== PF3D7_0818000 U4/U6.U5 small nuclear ribonucleoprotein, putative, Plasmodium falciparum ==

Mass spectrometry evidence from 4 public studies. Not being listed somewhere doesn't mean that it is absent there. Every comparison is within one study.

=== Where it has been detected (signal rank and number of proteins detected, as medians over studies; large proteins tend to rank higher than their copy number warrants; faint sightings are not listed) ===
gametocytes | #2000 of 4300 (1 study)
cultured cells (Plasmodium falciparum with Homo sapiens) | #1700 of 2500 (1 study)
cultured cells | #2200 of 3800 (2 studies, 2200 to 2300)
asexual blood stage (Plasmodium falciparum with Homo sapiens) | #4000 of 5900 (1 study)